== Bos taurus STK38L non-specific serine/threonine protein kinase ==

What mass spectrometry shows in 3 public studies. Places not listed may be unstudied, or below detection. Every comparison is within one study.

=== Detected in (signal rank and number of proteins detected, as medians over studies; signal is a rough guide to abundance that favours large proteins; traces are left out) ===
granulosa cells; rank 1400 of 4100 (1 study)
submandibular gland; rank 1600 of 3100 (1 study)
kidney; rank 3400 of 5200 (1 study)